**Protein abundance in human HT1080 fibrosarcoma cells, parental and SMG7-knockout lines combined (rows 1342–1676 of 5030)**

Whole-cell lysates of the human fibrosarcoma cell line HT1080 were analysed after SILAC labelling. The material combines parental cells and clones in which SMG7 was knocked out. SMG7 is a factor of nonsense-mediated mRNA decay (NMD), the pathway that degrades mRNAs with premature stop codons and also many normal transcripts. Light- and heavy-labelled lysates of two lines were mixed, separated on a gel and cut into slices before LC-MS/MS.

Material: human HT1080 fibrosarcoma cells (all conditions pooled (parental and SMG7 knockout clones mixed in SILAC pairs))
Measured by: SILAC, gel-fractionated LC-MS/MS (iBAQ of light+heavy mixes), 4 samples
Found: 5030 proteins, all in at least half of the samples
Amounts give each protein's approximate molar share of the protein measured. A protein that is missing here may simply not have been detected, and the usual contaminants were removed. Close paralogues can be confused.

| gene name | protein name | share (ppm) | found in |
| --- | --- | --- | --- |
| NDUFB1 | NADH dehydrogenase [ubiquinone] 1 beta subcomplex subunit 1 | 73 | 4/4 |
| SH3KBP1 | SH3 domain-containing kinase-binding protein 1 | 73 | 4/4 |
| ITGA5 | Integrin alpha-5 | 73 | 4/4 |
| C11orf68 | UPF0696 protein C11orf68 | 73 | 4/4 |
| MRPS12 | Small ribosomal subunit protein uS12m | 72 | 4/4 |
| NTPCR | Cancer-related nucleoside-triphosphatase | 72 | 4/4 |
| MCM2 | DNA replication licensing factor MCM2 | 72 | 4/4 |
| BYSL | Bystin | 72 | 4/4 |
| TXNDC9 | Thioredoxin domain-containing protein 9 | 72 | 4/4 |
| TM9SF3 | Transmembrane 9 superfamily member 3 | 72 | 4/4 |
| S100A13 | Protein S100-A13 | 72 | 4/4 |
| TSPO | Translocator protein | 72 | 4/4 |
| HMGB3 | High mobility group protein B3 | 72 | 4/4 |
| NCBP1 | Nuclear cap-binding protein subunit 1 | 72 | 4/4 |
| PFKM | ATP-dependent 6-phosphofructokinase, muscle type | 71 | 4/4 |
| GSDME | Gasdermin-E | 71 | 4/4 |
| GNS | N-acetylglucosamine-6-sulfatase | 71 | 4/4 |
| CAD | Multifunctional protein CAD | 71 | 4/4 |
| AP2S1 | AP-2 complex subunit sigma | 71 | 4/4 |
| ENO2 | Gamma-enolase | 71 | 4/4 |
| RNMT | mRNA cap guanine-N(7) methyltransferase | 71 | 4/4 |
| UBA3 | NEDD8-activating enzyme E1 catalytic subunit | 71 | 4/4 |
| SDC1 | Syndecan-1 | 71 | 4/4 |
| YBX3 | Y-box-binding protein 3 | 71 | 4/4 |
| DNM1L | Dynamin-1-like protein | 71 | 4/4 |
| NDUFA7 | NADH dehydrogenase [ubiquinone] 1 alpha subcomplex subunit 7 | 71 | 4/4 |
| PDLIM1 | PDZ and LIM domain protein 1 | 71 | 4/4 |
| NIT1 | Deaminated glutathione amidase | 71 | 4/4 |
| HP1BP3 | Heterochromatin protein 1-binding protein 3 | 71 | 4/4 |
| MCM3 | DNA replication licensing factor MCM3 | 71 | 4/4 |
| COPS5 | COP9 signalosome complex subunit 5 | 70 | 4/4 |
| AIFM1 | Apoptosis-inducing factor 1, mitochondrial | 70 | 4/4 |
| POR | NADPH--cytochrome P450 reductase | 70 | 4/4 |
| BPNT1 | 3'(2'),5'-bisphosphate nucleotidase 1 | 70 | 4/4 |
| SSR3 | Translocon-associated protein subunit gamma | 70 | 4/4 |
| CZIB | CXXC motif containing zinc binding protein | 70 | 4/4 |
| EXOSC1 | Exosome complex component CSL4 | 70 | 4/4 |
| NUCB1 | Nucleobindin-1 | 70 | 4/4 |
| TUBB4A | Tubulin beta-4A chain | 69 | 4/4 |
| HNRNPUL1 | Heterogeneous nuclear ribonucleoprotein U-like protein 1 | 69 | 4/4 |
| NEU1 | Sialidase-1 | 69 | 4/4 |
| NPLOC4 | Nuclear protein localization protein 4 homolog | 69 | 4/4 |
| TSG101 | Tumor susceptibility gene 101 protein | 69 | 4/4 |
| BET1 | BET1 homolog | 69 | 4/4 |
| ATP5PF | ATP synthase peripheral stalk subunit F6, mitochondrial | 69 | 4/4 |
| PAFAH1B3 | Platelet-activating factor acetylhydrolase IB subunit alpha1 | 69 | 4/4 |
| UMPS | Uridine 5'-monophosphate synthase | 69 | 4/4 |
| LANCL1 | Glutathione S-transferase LANCL1 | 69 | 4/4 |
| UBE2V2 | Ubiquitin-conjugating enzyme E2 variant 2 | 69 | 4/4 |
| PPID | Peptidyl-prolyl cis-trans isomerase D | 69 | 4/4 |
| POLDIP2 | Polymerase delta-interacting protein 2 | 69 | 4/4 |
| ACADM | Medium-chain specific acyl-CoA dehydrogenase, mitochondrial | 68 | 4/4 |
| TXNDC12 | Thioredoxin domain-containing protein 12 | 68 | 4/4 |
| MRPL11 | Large ribosomal subunit protein uL11m | 68 | 4/4 |
| CHMP1A | Charged multivesicular body protein 1a | 68 | 4/4 |
| GLIPR1 | Glioma pathogenesis-related protein 1 | 68 | 4/4 |
| NAXE | NAD(P)H-hydrate epimerase | 68 | 4/4 |
| MARCKSL1 | MARCKS-related protein | 68 | 3/4 |
| PDE12 | 2',5'-phosphodiesterase 12 | 68 | 4/4 |
| ARL8B | ADP-ribosylation factor-like protein 8B | 68 | 4/4 |
| SLC33A1 | Acetyl-coenzyme A transporter 1 | 67 | 4/4 |
| MYOF | Myoferlin | 67 | 4/4 |
| AK3 | GTP:AMP phosphotransferase AK3, mitochondrial | 67 | 4/4 |
| NOC2L | Nucleolar complex protein 2 homolog | 67 | 4/4 |
| NDUFA2 | NADH dehydrogenase [ubiquinone] 1 alpha subcomplex subunit 2 | 67 | 4/4 |
| DDX47 | Probable ATP-dependent RNA helicase DDX47 | 67 | 4/4 |
| CCDC47 | PAT complex subunit CCDC47 | 66 | 4/4 |
| PPP3CA | Protein phosphatase 3 catalytic subunit alpha | 66 | 4/4 |
| METAP2 | Methionine aminopeptidase 2 | 66 | 4/4 |
| ALCAM | CD166 antigen | 66 | 4/4 |
| MRPL24 | Large ribosomal subunit protein uL24m | 66 | 4/4 |
| CHMP2A | Charged multivesicular body protein 2a | 66 | 4/4 |
| SYAP1 | Synapse-associated protein 1 | 66 | 4/4 |
| VMA21 | Vacuolar ATPase assembly integral membrane protein VMA21 | 66 | 4/4 |
| KIF5B | Kinesin-1 heavy chain | 66 | 4/4 |
| DPY30 | Protein dpy-30 homolog | 66 | 4/4 |
| NDUFAB1 | Acyl carrier protein, mitochondrial | 66 | 4/4 |
| TIPRL | TIP41-like protein | 65 | 4/4 |
| CLTB | Clathrin light chain B | 65 | 4/4 |
| LSM7 | U6 snRNA-associated Sm-like protein LSm7 | 65 | 4/4 |
| SCFD1 | Sec1 family domain-containing protein 1 | 65 | 4/4 |
| MMGT1 | ER membrane protein complex subunit 5 | 65 | 4/4 |
| NXT2 | NTF2-related export protein 2 | 65 | 4/4 |
| IRGQ | Immunity-related GTPase family Q protein | 65 | 4/4 |
| RALB | Ras-related protein Ral-B | 65 | 4/4 |
| MELTF | Melanotransferrin | 65 | 4/4 |
| SPCS2 | Signal peptidase complex subunit 2 | 65 | 4/4 |
| PMM2 | Phosphomannomutase 2 | 65 | 4/4 |
| QDPR | Dihydropteridine reductase | 65 | 4/4 |
| KPNA3 | Importin subunit alpha-4 | 65 | 4/4 |
| PPP5C | Serine/threonine-protein phosphatase 5 | 64 | 4/4 |
| POLR2H | DNA-directed RNA polymerases I, II, and III subunit RPABC3 | 64 | 4/4 |
| RPL7L1 | Ribosomal protein uL30-like | 64 | 4/4 |
| PBK | Lymphokine-activated killer T-cell-originated protein kinase | 64 | 4/4 |
| EXOSC2 | Exosome complex component RRP4 | 64 | 4/4 |
| KLC1 | Kinesin light chain 1 | 64 | 4/4 |
| LAMTOR1 | Ragulator complex protein LAMTOR1 | 64 | 4/4 |
| DCPS | m7GpppX diphosphatase | 64 | 4/4 |
| TMEM126A | Transmembrane protein 126A | 64 | 4/4 |
| NDUFB3 | NADH dehydrogenase [ubiquinone] 1 beta subcomplex subunit 3 | 64 | 4/4 |
| UCK2 | Uridine-cytidine kinase 2 | 64 | 4/4 |
| ANXA3 | Annexin A3 | 64 | 4/4 |
| NDRG3 | Protein NDRG3 | 64 | 4/4 |
| DRG1 | Developmentally-regulated GTP-binding protein 1 | 64 | 4/4 |
| CPOX | Oxygen-dependent coproporphyrinogen-III oxidase, mitochondrial | 64 | 4/4 |
| TFG | Protein TFG | 64 | 4/4 |
| WDR18 | WD repeat-containing protein 18 | 64 | 4/4 |
| BCAT2 | Branched-chain-amino-acid aminotransferase, mitochondrial | 64 | 4/4 |
| MRPL53 | Large ribosomal subunit protein mL53 | 63 | 4/4 |
| HADH | Hydroxyacyl-coenzyme A dehydrogenase, mitochondrial | 63 | 4/4 |
| HM13 | Signal peptide peptidase | 63 | 4/4 |
| FAHD1 | Oxaloacetate tautomerase FAHD1, mitochondrial | 63 | 4/4 |
| SUCLA2 | Succinate--CoA ligase [ADP-forming] subunit beta, mitochondrial | 63 | 4/4 |
| TSFM | Elongation factor Ts, mitochondrial | 63 | 4/4 |
| IPO4 | Importin-4 | 63 | 4/4 |
| CAST | Calpastatin | 63 | 4/4 |
| MBOAT7 | Membrane-bound acylglycerophosphatidylinositol O-acyltransferase MBOAT7 | 63 | 4/4 |
| TUBA3E | Tubulin alpha-3E chain | 63 | 4/4 |
| GGCT | Gamma-glutamylcyclotransferase | 63 | 4/4 |
| MOB1A | MOB kinase activator 1A | 63 | 4/4 |
| GIPC1 | PDZ domain-containing protein GIPC1 | 62 | 4/4 |
| TUBG1/TUBG2 | Tubulin gamma-1 chain | 62 | 4/4 |
| ATP6V1D | V-type proton ATPase subunit D | 62 | 4/4 |
| MRPS16 | Small ribosomal subunit protein bS16m | 62 | 4/4 |
| PITPNA | Phosphatidylinositol transfer protein alpha isoform | 62 | 4/4 |
| THOP1 | Thimet oligopeptidase | 62 | 4/4 |
| PYCR2 | Pyrroline-5-carboxylate reductase 2 | 62 | 4/4 |
| UBE2Z | Ubiquitin-conjugating enzyme E2 Z | 62 | 4/4 |
| NMD3 | 60S ribosomal export protein NMD3 | 62 | 4/4 |
| GMPPB | Mannose-1-phosphate guanylyltransferase catalytic subunit beta | 62 | 4/4 |
| MRPL1 | Large ribosomal subunit protein uL1m | 61 | 4/4 |
| CUL2 | Cullin-2 | 61 | 4/4 |
| ECPAS | Proteasome adapter and scaffold protein ECM29 | 61 | 4/4 |
| WDR82 | WD repeat-containing protein 82 | 61 | 4/4 |
| TOR1A | Torsin-1A | 61 | 4/4 |
| MRPL33 | Large ribosomal subunit protein bL33m | 61 | 4/4 |
| RSL24D1 | Probable ribosome biogenesis protein RLP24 | 61 | 4/4 |
| MRPS26 | Small ribosomal subunit protein mS26 | 61 | 4/4 |
| MEMO1 | Protein MEMO1 | 61 | 4/4 |
| ROMO1 | Reactive oxygen species modulator 1 | 61 | 4/4 |
| MRPS28 | Small ribosomal subunit protein bS1m | 61 | 4/4 |
| CIAO2B | Cytosolic iron-sulfur assembly component 2B | 60 | 4/4 |
| MRPL57 | Large ribosomal subunit protein mL63 | 60 | 4/4 |
| PTRHD1 | Putative peptidyl-tRNA hydrolase PTRHD1 | 60 | 4/4 |
| CD99 | CD99 antigen | 60 | 4/4 |
| RPA3 | Replication protein A 14 kDa subunit | 60 | 4/4 |
| DDX18 | ATP-dependent RNA helicase DDX18 | 60 | 4/4 |
| LIMS1 | LIM and senescent cell antigen-like-containing domain protein 1 | 60 | 4/4 |
| SRSF11 | Serine/arginine-rich splicing factor 11 | 60 | 4/4 |
| RRBP1 | Ribosome-binding protein 1 | 59 | 4/4 |
| RPF2 | Ribosome production factor 2 homolog | 59 | 4/4 |
| LSM8 | U6 snRNA-associated Sm-like protein LSm8 | 59 | 4/4 |
| MSMO1 | Methylsterol monooxygenase 1 | 59 | 4/4 |
| CRK | Adapter molecule crk | 59 | 4/4 |
| OXSR1 | Serine/threonine-protein kinase OSR1 | 59 | 4/4 |
| AASDHPPT | L-aminoadipate-semialdehyde dehydrogenase-phosphopantetheinyl transferase | 59 | 4/4 |
| HMGN2 | Non-histone chromosomal protein HMG-17 | 59 | 4/4 |
| GTPBP4 | GTP-binding protein 4 | 59 | 4/4 |
| TMEM256 | Transmembrane protein 256 | 59 | 4/4 |
| SMU1 | WD40 repeat-containing protein SMU1 | 59 | 4/4 |
| APOBEC3C | DNA dC->dU-editing enzyme APOBEC-3C | 58 | 4/4 |
| VPS25 | Vacuolar protein-sorting-associated protein 25 | 58 | 4/4 |
| ARL4C | ADP-ribosylation factor-like protein 4C | 58 | 4/4 |
| RRM2 | Ribonucleoside-diphosphate reductase subunit M2 | 58 | 4/4 |
| COX7A2L | Cytochrome c oxidase subunit 7A2-like, mitochondrial | 58 | 4/4 |
| NSF | Vesicle-fusing ATPase | 58 | 4/4 |
| HSPBP1 | Hsp70-binding protein 1 | 58 | 4/4 |
| NIFK | MKI67 FHA domain-interacting nucleolar phosphoprotein | 58 | 4/4 |
| SEC23A | Protein transport protein Sec23A | 58 | 4/4 |
| CPSF7 | Cleavage and polyadenylation specificity factor subunit 7 | 58 | 4/4 |
| NOL7 | U3 small nucleolar RNA-associated protein NOL7 | 58 | 4/4 |
| TACO1 | Translational activator of cytochrome c oxidase 1 | 58 | 4/4 |
| BTF3L4 | Transcription factor BTF3 homolog 4 | 58 | 4/4 |
| TIMM9 | Mitochondrial import inner membrane translocase subunit Tim9 | 57 | 4/4 |
| NUP93 | Nuclear pore complex protein Nup93 | 57 | 4/4 |
| UBLCP1 | Ubiquitin-like domain-containing CTD phosphatase 1 | 57 | 4/4 |
| ENY2 | Transcription and mRNA export factor ENY2 | 57 | 4/4 |
| PPP4C | Serine/threonine-protein phosphatase 4 catalytic subunit | 57 | 4/4 |
| CARM1 | Histone-arginine methyltransferase CARM1 | 57 | 4/4 |
| GABARAP/GABARAPL1 | Gamma-aminobutyric acid receptor-associated protein | 57 | 4/4 |
| MYO1C | Unconventional myosin-Ic | 57 | 4/4 |
| HIBADH | 3-hydroxyisobutyrate dehydrogenase, mitochondrial | 57 | 4/4 |
| ACO1 | Cytoplasmic aconitate hydratase | 57 | 4/4 |
| MAD2L1 | Mitotic spindle assembly checkpoint protein MAD2A | 57 | 4/4 |
| MRPS34 | Small ribosomal subunit protein mS34 | 57 | 4/4 |
| FERMT2 | Fermitin family homolog 2 | 57 | 4/4 |
| CYRIB | CYFIP-related Rac1 interactor B | 57 | 4/4 |
| USO1 | General vesicular transport factor p115 | 57 | 4/4 |
| CSTF2 | Cleavage stimulation factor subunit 2 | 57 | 4/4 |
| NDUFB8 | NADH dehydrogenase [ubiquinone] 1 beta subcomplex subunit 8, mitochondrial | 56 | 4/4 |
| IGF2R | Cation-independent mannose-6-phosphate receptor | 56 | 4/4 |
| MXRA7 | Matrix-remodeling-associated protein 7 | 56 | 4/4 |
| CMAS | N-acylneuraminate cytidylyltransferase | 56 | 4/4 |
| RMDN1 | Regulator of microtubule dynamics protein 1 | 56 | 4/4 |
| CHTOP | Chromatin target of PRMT1 protein | 56 | 4/4 |
| AP3M1 | AP-3 complex subunit mu-1 | 56 | 4/4 |
| NPC1 | NPC intracellular cholesterol transporter 1 | 56 | 4/4 |
| PPP6C | Serine/threonine-protein phosphatase 6 catalytic subunit | 56 | 4/4 |
| CYFIP1 | Cytoplasmic FMR1-interacting protein 1 | 56 | 4/4 |
| COPS3 | COP9 signalosome complex subunit 3 | 56 | 4/4 |
| HNRNPUL2 | Heterogeneous nuclear ribonucleoprotein U-like protein 2 | 56 | 4/4 |
| COX17 | Cytochrome c oxidase copper chaperone | 56 | 4/4 |
| RPP30 | Ribonuclease P protein subunit p30 | 56 | 4/4 |
| GAR1 | H/ACA ribonucleoprotein complex subunit 1 | 56 | 4/4 |
| ENO3 | Beta-enolase | 56 | 4/4 |
| MRPS22 | Small ribosomal subunit protein mS22 | 56 | 4/4 |
| DDX46 | Probable ATP-dependent RNA helicase DDX46 | 55 | 4/4 |
| COL6A3 | Collagen alpha-3(VI) chain | 55 | 4/4 |
| IST1 | IST1 homolog | 55 | 4/4 |
| SEC62 | Translocation protein SEC62 | 55 | 4/4 |
| ATP6V1C1 | V-type proton ATPase subunit C 1 | 55 | 4/4 |
| IBA57 | Iron-sulfur cluster assembly factor IBA57, mitochondrial | 55 | 4/4 |
| PCYT1A | Choline-phosphate cytidylyltransferase A | 55 | 4/4 |
| STT3B | Dolichyl-diphosphooligosaccharide--protein glycosyltransferase subunit STT3B | 55 | 4/4 |
| ATP6V1F | V-type proton ATPase subunit F | 55 | 4/4 |
| LYRM4 | LYR motif-containing protein 4 | 55 | 4/4 |
| ATL3 | Atlastin-3 | 55 | 4/4 |
| SYNJ2BP | Synaptojanin-2-binding protein | 55 | 4/4 |
| SUPT4H1 | Transcription elongation factor SPT4 | 55 | 4/4 |
| PTPN11 | Tyrosine-protein phosphatase non-receptor type 11 | 55 | 4/4 |
| DHRS4 | Dehydrogenase/reductase SDR family member 4 | 54 | 4/4 |
| NUCKS1 | Nuclear ubiquitous casein and cyclin-dependent kinase substrate 1 | 54 | 4/4 |
| PDLIM5 | PDZ and LIM domain protein 5 | 54 | 4/4 |
| GTF2F1 | General transcription factor IIF subunit 1 | 54 | 4/4 |
| SDHC | Succinate dehydrogenase cytochrome b560 subunit, mitochondrial | 54 | 4/4 |
| MRPL58 | Large ribosomal subunit protein mL62 | 54 | 4/4 |
| EEA1 | Early endosome antigen 1 | 54 | 4/4 |
| RRAGA/RRAGB | Ras-related GTP-binding protein A | 54 | 4/4 |
| DCTN1 | Dynactin subunit 1 | 54 | 4/4 |
| TIMM44 | Mitochondrial import inner membrane translocase subunit TIM44 | 54 | 4/4 |
| CREB1/CREM/ATF1 | Cyclic AMP-responsive element-binding protein 1 | 54 | 4/4 |
| DDAH1 | N(G),N(G)-dimethylarginine dimethylaminohydrolase 1 | 54 | 4/4 |
| GNG5 | Guanine nucleotide-binding protein G(I)/G(S)/G(O) subunit gamma-5 | 54 | 4/4 |
| SAFB | Scaffold attachment factor B1 | 54 | 4/4 |
| SF3B4 | Splicing factor 3B subunit 4 | 54 | 4/4 |
| ERGIC1 | Endoplasmic reticulum-Golgi intermediate compartment protein 1 | 53 | 4/4 |
| FLNC | Filamin-C | 53 | 4/4 |
| TBRG4 | FAST kinase domain-containing protein 4 | 53 | 4/4 |
| NAGK | N-acetyl-D-glucosamine kinase | 53 | 4/4 |
| NAE1 | NEDD8-activating enzyme E1 regulatory subunit | 53 | 4/4 |
| EIF4E2 | Eukaryotic translation initiation factor 4E type 2 | 53 | 4/4 |
| MAK16 | Protein MAK16 homolog | 53 | 4/4 |
| SYPL1 | Synaptophysin-like protein 1 | 53 | 4/4 |
| NOP16 | Nucleolar protein 16 | 53 | 4/4 |
| MRPL41 | Large ribosomal subunit protein mL41 | 53 | 4/4 |
| TRMT10C | tRNA methyltransferase 10 homolog C | 53 | 4/4 |
| POLR1C | DNA-directed RNA polymerases I and III subunit RPAC1 | 53 | 4/4 |
| GNL3 | Guanine nucleotide-binding protein-like 3 | 53 | 4/4 |
| MRPS14 | Small ribosomal subunit protein uS14m | 53 | 4/4 |
| TMX3 | Protein disulfide-isomerase TMX3 | 52 | 4/4 |
| NRP1 | Neuropilin-1 | 52 | 4/4 |
| PACSIN2 | Protein kinase C and casein kinase substrate in neurons protein 2 | 52 | 4/4 |
| HEATR1 | HEAT repeat-containing protein 1 | 52 | 4/4 |
| EIF4G2 | Eukaryotic translation initiation factor 4 gamma 2 | 52 | 4/4 |
| MYCBP | c-Myc-binding protein | 52 | 4/4 |
| HEBP2 | Heme-binding protein 2 | 52 | 4/4 |
| SNX1 | Sorting nexin-1 | 52 | 4/4 |
| PLOD3 | Multifunctional procollagen lysine hydroxylase and glycosyltransferase LH3 | 52 | 4/4 |
| CNP | 2',3'-cyclic-nucleotide 3'-phosphodiesterase | 52 | 4/4 |
| PGP | Glycerol-3-phosphate phosphatase | 52 | 4/4 |
| CNPY3 | Protein canopy homolog 3 | 52 | 4/4 |
| LSS | Lanosterol synthase | 52 | 4/4 |
| MYBBP1A | Myb-binding protein 1A | 52 | 4/4 |
| BLMH | Bleomycin hydrolase | 52 | 4/4 |
| PGM3 | Phosphoacetylglucosamine mutase | 52 | 4/4 |
| PTPA | Serine/threonine-protein phosphatase 2A activator | 51 | 4/4 |
| NUP205 | Nuclear pore complex protein Nup205 | 51 | 4/4 |
| UBE2S | Ubiquitin-conjugating enzyme E2 S | 51 | 4/4 |
| SEC31A | Protein transport protein Sec31A | 51 | 4/4 |
| EBNA1BP2 | Probable rRNA-processing protein EBP2 | 51 | 4/4 |
| THRAP3 | Thyroid hormone receptor-associated protein 3 | 51 | 4/4 |
| RAB32 | Ras-related protein Rab-32 | 51 | 4/4 |
| MVD | Diphosphomevalonate decarboxylase | 51 | 4/4 |
| CHMP3 | Charged multivesicular body protein 3 | 51 | 4/4 |
| AMPD2 | AMP deaminase 2 | 51 | 4/4 |
| GBA1 | Lysosomal acid glucosylceramidase | 51 | 4/4 |
| NOP2 | 28S rRNA (cytosine(4447)-C(5))-methyltransferase | 51 | 4/4 |
| CSNK2A2 | Casein kinase II subunit alpha' | 51 | 4/4 |
| ALDH1B1 | Aldehyde dehydrogenase X, mitochondrial | 51 | 4/4 |
| PSMG2 | Proteasome assembly chaperone 2 | 51 | 4/4 |
| MTDH | Protein LYRIC | 51 | 4/4 |
| CHMP6 | Charged multivesicular body protein 6 | 51 | 4/4 |
| YIPF5 | Protein YIPF5 | 50 | 4/4 |
| PRPF31 | U4/U6 small nuclear ribonucleoprotein Prp31 | 50 | 4/4 |
| MAGEA1 | Melanoma-associated antigen 1 | 50 | 4/4 |
| BZW2 | eIF5-mimic protein 1 | 50 | 4/4 |
| RRP12 | RRP12-like protein | 50 | 4/4 |
| PNO1 | RNA-binding protein PNO1 | 50 | 4/4 |
| DCK | Deoxycytidine kinase | 50 | 4/4 |
| XRN2 | 5'-3' exoribonuclease 2 | 50 | 4/4 |
| NDUFA10 | NADH dehydrogenase [ubiquinone] 1 alpha subcomplex subunit 10, mitochondrial | 50 | 4/4 |
| GOSR2 | Golgi SNAP receptor complex member 2 | 50 | 4/4 |
| MMADHC | Cobalamin trafficking protein CblD | 50 | 4/4 |
| MCM6 | DNA replication licensing factor MCM6 | 49 | 4/4 |
| PSMB8 | Proteasome subunit beta type-8 | 49 | 4/4 |
| PSMG1 | Proteasome assembly chaperone 1 | 49 | 4/4 |
| RIC8A | Chaperone Ric-8A | 49 | 4/4 |
| ARHGDIB | Rho GDP-dissociation inhibitor 2 | 49 | 4/4 |
| MAPK3 | Mitogen-activated protein kinase 3 | 49 | 4/4 |
| NDUFA9 | NADH dehydrogenase [ubiquinone] 1 alpha subcomplex subunit 9, mitochondrial | 49 | 4/4 |
| NDUFA6 | NADH dehydrogenase [ubiquinone] 1 alpha subcomplex subunit 6 | 49 | 4/4 |
| ALDH16A1 | Aldehyde dehydrogenase family 16 member A1 | 49 | 4/4 |
| ABHD11 | sn-1-specific diacylglycerol lipase ABHD11 | 49 | 4/4 |
| LAMTOR4 | Ragulator complex protein LAMTOR4 | 49 | 4/4 |
| GSTM1 | Glutathione S-transferase Mu 1 | 48 | 4/4 |
| ORMDL1 | ORM1-like protein 1 | 48 | 4/4 |
| AGPS | Alkyldihydroxyacetonephosphate synthase, peroxisomal | 48 | 4/4 |
| MRPL23 | Large ribosomal subunit protein uL23m | 48 | 4/4 |
| RAB31 | Ras-related protein Rab-31 | 48 | 4/4 |
| SNW1 | SNW domain-containing protein 1 | 48 | 4/4 |
| ARL2 | ADP-ribosylation factor-like protein 2 | 48 | 4/4 |
| CELF1 | CUGBP Elav-like family member 1 | 48 | 4/4 |
| PSMG3 | Proteasome assembly chaperone 3 | 48 | 4/4 |
| CYB5R1 | NADH-cytochrome b5 reductase 1 | 48 | 4/4 |
| EIF2AK2 | Interferon-induced, double-stranded RNA-activated protein kinase | 48 | 4/4 |
| PCYOX1 | Prenylcysteine oxidase 1 | 48 | 4/4 |
| MRPL47 | Large ribosomal subunit protein uL29m | 48 | 4/4 |
| UBE2R2 | Ubiquitin-conjugating enzyme E2 R2 | 47 | 4/4 |
| MTX2 | Metaxin-2 | 47 | 4/4 |
| ECI1 | Enoyl-CoA delta isomerase 1, mitochondrial | 47 | 4/4 |
| IDH3B | Isocitrate dehydrogenase [NAD] subunit beta, mitochondrial | 47 | 4/4 |
| OGDH | 2-oxoglutarate dehydrogenase complex component E1 | 47 | 4/4 |
| NDUFV3 | NADH dehydrogenase [ubiquinone] flavoprotein 3, mitochondrial | 47 | 4/4 |
| TTC1 | Tetratricopeptide repeat protein 1 | 47 | 4/4 |
| GPD2 | Glycerol-3-phosphate dehydrogenase, mitochondrial | 47 | 4/4 |
| CDK5RAP3 | CDK5 regulatory subunit-associated protein 3 | 47 | 4/4 |
| GPX8 | Probable glutathione peroxidase 8 | 47 | 4/4 |
| MRPS27 | Small ribosomal subunit protein mS27 | 47 | 4/4 |
| RHOT2 | Mitochondrial Rho GTPase 2 | 47 | 4/4 |
| EXOSC3 | Exosome complex component RRP40 | 47 | 4/4 |
| SERPINE1 | Plasminogen activator inhibitor 1 | 47 | 4/4 |
| MRPS6 | Small ribosomal subunit protein bS6m | 47 | 4/4 |
| NDUFB5 | NADH dehydrogenase [ubiquinone] 1 beta subcomplex subunit 5, mitochondrial | 47 | 4/4 |
| RAB27A | Ras-related protein Rab-27A | 47 | 4/4 |
| LSM4 | U6 snRNA-associated Sm-like protein LSm4 | 47 | 4/4 |